**3-Hydroxyisovaleric acid**

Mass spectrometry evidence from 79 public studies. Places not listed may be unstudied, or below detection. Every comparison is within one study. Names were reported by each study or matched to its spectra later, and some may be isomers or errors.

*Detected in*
- blood plasma (Homo sapiens) — 14 studies
- blood serum (Homo sapiens) — 7 studies
- blood serum (Mus musculus) — 7 studies
- feces (Homo sapiens) — 4 studies
- blood plasma (Mus musculus) — 4 studies
- urine (Homo sapiens) — 3 studies
- heart (Mus musculus) — 3 studies
- skeletal muscle (Bos taurus) — 2 studies
- feces (Mus musculus) — 2 studies
- right ventricle (Rattus norvegicus) — 2 studies
- whole animal (Caenorhabditis elegans) — 1 study
- MDCK cells (Canis lupus familiaris) — 1 study
- blood plasma (Canis lupus familiaris) — 1 study
- feces (Canis lupus familiaris) — 1 study
- mother bulb (Corydalis yanhusuo) — 1 study
- son bulb (Corydalis yanhusuo) — 1 study
- fruit (Eriobotrya japonica) — 1 study
- cultured cells (Escherichia coli) — 1 study
- latex (Hevea brasiliensis) — 1 study
- scalp (Homo sapiens) — 1 study
- blood serum (Homo sapiens with Plasmodium falciparum) — 1 study
- liver (Homo sapiens) — 1 study
- jejunum lumen (Homo sapiens) — 1 study
- saliva (Homo sapiens) — 1 study
- fallopian tube epithelial cells (Homo sapiens) — 1 study
- ovarian cancer cells (Homo sapiens) — 1 study
- cerebrospinal fluid (Homo sapiens) — 1 study
- HEK293T cells (Homo sapiens) — 1 study
- MDA-MB-231 cells (Homo sapiens) — 1 study
- PC-3 cells (Homo sapiens) — 1 study
- liver (Macaca fascicularis) — 1 study
- blood serum (Macaca fascicularis) — 1 study
- hepatic portal vein serum (Macaca fascicularis) — 1 study
- lung (Mus musculus) — 1 study
- blood (Mus musculus) — 1 study
- cecal contents (Mus musculus with Bacteroides thetaiotaomicron with Collinsella aerofaciens with Eubacterium rectale with Parabacteroides distasonis with Edwardsiella tarda) — 1 study
- cecal contents (Mus musculus with Bacteroides thetaiotaomicron with Collinsella aerofaciens with Eubacterium rectale with Parabacteroides distasonis with Edwardsiella tarda with Clostridium sporogenes) — 1 study
- feces (Mus musculus with Bacteroides thetaiotaomicron with Collinsella aerofaciens with Eubacterium rectale with Parabacteroides distasonis with Edwardsiella tarda) — 1 study
- feces (Mus musculus with Bacteroides thetaiotaomicron with Collinsella aerofaciens with Eubacterium rectale with Parabacteroides distasonis with Edwardsiella tarda with Clostridium sporogenes) — 1 study
- blood serum (Mus musculus with Bacteroides thetaiotaomicron with Collinsella aerofaciens with Eubacterium rectale with Parabacteroides distasonis with Edwardsiella tarda) — 1 study
- blood serum (Mus musculus with Bacteroides thetaiotaomicron with Collinsella aerofaciens with Eubacterium rectale with Parabacteroides distasonis with Edwardsiella tarda with Clostridium sporogenes) — 1 study
- blood serum (Mus musculus with Bacteroides thetaiotaomicron) — 1 study
- blood serum (Mus musculus with Clostridium sporogenes) — 1 study
- blood serum (Mus musculus with Citrobacter portucalensis) — 1 study
- urine (Mus musculus with Bacteroides thetaiotaomicron) — 1 study
- blood plasma (Mus musculus with Plasmodium chabaudi) — 1 study
- cecum (Mus musculus with Escherichia coli) — 1 study
- cecum (Mus musculus) — 1 study
- heart ventricle (Mus musculus) — 1 study
- skeletal muscle (Mus musculus) — 1 study
- subcutaneous adipose tissue (Mus musculus) — 1 study
- liver (Mus musculus) — 1 study
- kidney (Mus musculus) — 1 study
- cultured kidney cells (Mus musculus) — 1 study
- colon contents (Mus musculus) — 1 study
- cecal contents (Mus musculus) — 1 study
- colon mucosa (Mus musculus) — 1 study
- feces (Mus musculus with Limosilactobacillus reuteri) — 1 study
- bronchoalveolar lavage fluid (Mus musculus) — 1 study
- MPNST cell lines (Mus musculus) — 1 study
- fruit (Phoenix dactylifera) — 1 study
- cultured cells (Porphyromonas gingivalis) — 1 study
- fruit (Prunus armeniaca) — 1 study
- hippocampus (Rattus norvegicus) — 1 study
- blood plasma (Rattus norvegicus) — 1 study
- tadpole (Xenopus tropicalis) — 1 study
- whole tadpole (Xenopus tropicalis) — 1 study
- feces (microbial community with Homo sapiens) — 1 study

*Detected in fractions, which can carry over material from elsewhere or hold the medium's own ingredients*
- reactor water, culture medium (microbial community) — 1 study

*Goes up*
- human EDTA blood plasma; necrotizing soft-tissue infection vs non-infected controls: 1.6× (n=24)
- blood plasma of healthy adults with overweight or obesity; high-dose glucagon infusion 71 h vs before infusion: 1.7× (n=10)
- blood plasma of healthy adults with overweight or obesity; high-dose glucagon vs placebo, both at 71 h of infusion: 1.8× (n=10)
- blood plasma of adult patients hospitalized with suspected infection and control participants; melioidosis vs culture-negative suspected infection: 1.7× (n=22)
- serum of adult male mice; 24 h fasted vs fed, both saline-treated: 3.5× (n=4)
- serum of patients tested for SARS-CoV-2; moderate COVID-19 vs SARS-CoV-2 negative: 1.5× (n=15)
- serum of patients tested for SARS-CoV-2; severe COVID-19 vs SARS-CoV-2 negative: 2× (n=15)
- serum of male C57BL/6 STAM-model mice at 7 weeks of age; STZ plus high-fat diet (STAM) vs control at 7 weeks of age: 1.9× (n=5)
- cecal contents of adult male Swiss Webster mice; five-member bacterial community vs germ-free: quantified only in 5-member community (n=5)
- Porphyromonas gingivalis ATCC 33277 cells grown in TSB; curcumin vs untreated, 24 h anaerobic growth in TSB: 2.2× (n=3)
- hearts of aged (24-month-old) male C57BL/6J mice; LPS (1 mg/kg, 18 h) vs sham control: 2× (n=5)
- hearts of young adult (10-week-old) male C57BL/6J mice; LPS (3 mg/kg, 18 h) vs sham control: 1.8× (n=6)
- kidney cortex of male Sprague Dawley rats; severe hyperglycemia (streptozotocin diabetes, standard insulin) vs non-diabetic control: 1.9× (n=12)
- mother bulbs of field-grown Corydalis yanhusuo; maturity period vs expansion period: 1.8× (n=3)

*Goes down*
- luminal contents of the cecum of C57BL/6 mice; amoxicillin vs vehicle: 2× (n=6)
- luminal contents of the colon of C57BL/6 mice; amoxicillin vs vehicle: 2× (n=5)
- hearts of young adult (10-week-old) male C57BL/6J mice; TB-peptide after LPS vs LPS alone (3 mg/kg LPS, 18 h): 1.8× (n=6)
- son bulbs of field-grown Corydalis yanhusuo; maturity period vs expansion period: 1.6× (n=3)
- urine of adult male Swiss Webster mice; Clostridium sporogenes mono-colonization vs germ-free: 16× (n=3)
- whole Caenorhabditis elegans worms; fasting for 4 hours vs fed ad libitum: 1.5× (n=3)

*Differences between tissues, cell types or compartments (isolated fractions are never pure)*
- Corydalis yanhusuo; son bulb vs mother bulb, expansion period: 5.4× higher (n=3)